gcd – Quinoprotein glucose dehydrogenase in Pseudomonas putida [Q88MX4]

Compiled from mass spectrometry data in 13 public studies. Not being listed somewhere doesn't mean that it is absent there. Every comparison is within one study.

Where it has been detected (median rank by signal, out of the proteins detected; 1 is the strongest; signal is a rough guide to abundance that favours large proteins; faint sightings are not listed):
- cultured cells: no. 470 of 2000 (13 studies, middle half 390 to 800)

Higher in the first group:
- acetate vs glucose as carbon source — Pseudomonas putida KT2440 wild-type strain cultures — 2.5x (n=3)
- CRISPRi PP_0813+PP_0814+PP_0815 vs control strain — Pseudomonas putida KT2440 CRISPRi strains engineered for isoprenol production — 1.6x (n=3)
- CRISPRi PP_0814+PP_0815+PP_1506 vs control strain — Pseudomonas putida KT2440 CRISPRi strains engineered for isoprenol production — 1.5x (n=3)

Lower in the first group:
- p-coumarate added to D-alanine and L-malate vs D-alanine and L-malate alone — engineered Pseudomonas putida KT2440 strain grown in M9 minimal medium — 2.5x (n=3)
- isoprenol vs no isoprenol — Pseudomonas putida KT2440 strain HGL0640 cultured in M9 glucose medium — 2.3x (n=3)
- CRISPRi PP_0368+PP_0751+PP_0812 vs control strain — Pseudomonas putida KT2440 CRISPRi strains engineered for isoprenol production — 1.7x (n=3)
- CRISPRi PP_0368+PP_0751+PP_4189 vs control strain — Pseudomonas putida KT2440 CRISPRi strains engineered for isoprenol production — 1.9x (n=3)
- CRISPRi PP_0751+PP_4191 vs control strain — Pseudomonas putida KT2440 CRISPRi strains engineered for isoprenol production — 1.7x (n=3)
- CRISPRi PP_0812+PP_0815+PP_2136 vs control strain — Pseudomonas putida KT2440 CRISPRi strains engineered for isoprenol production — 1.8x (n=3)
- acetate-evolved clone vs parental strain, both grown in 100 mM acetate — genome-reduced Pseudomonas putida KT2440 SEM1.4 cells grown on acetate minimal medium — 3.4x (n=4)
- gacA E197K and fabB L77P double mutant vs parental strain, both grown in 100 mM acetate — genome-reduced Pseudomonas putida KT2440 SEM1.4 cells grown on acetate minimal medium — 3.5x (n=4)